Putative lipoprotein YfiB (yfiB) in Escherichia coli

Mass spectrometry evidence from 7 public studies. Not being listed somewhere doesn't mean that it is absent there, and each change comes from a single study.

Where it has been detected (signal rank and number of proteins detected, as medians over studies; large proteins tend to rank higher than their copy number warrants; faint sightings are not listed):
  biofilm; no. 1200 of 2400 (1 study)
  cultured cells; no. 1500 of 2300 (2 studies, 1300 to 1600)

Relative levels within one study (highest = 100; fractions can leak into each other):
  fractions of cultured cells: membrane vesicles 100, membrane vesicles, gradient fraction 10 98, membrane vesicles, gradient fraction 8 92, membrane vesicles, gradient fraction 7 74, down to membrane vesicles, gradient fraction 2 17

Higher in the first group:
  nitroxoline-resistant mutant M7 vs wild type [Escherichia coli ATCC 25922 grown to early stationary phase in Mueller-Hinton broth]: 2.2x (n=4)
  glucose plus casamino acids vs glucose only, strain LY177 [Escherichia coli cells grown in M9 minimal medium]: 1.7x (n=3)
  tolC ybjP double deletion vs wild type, exponential phase [Escherichia coli BW25113 cells grown in Mueller Hinton broth, exponential phase]: 1.9x (n=3)

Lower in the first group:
  valine added vs no addition, editing-deficient IleRS with clpB deletion [Escherichia coli K-12 cells]: 1.7x (n=4)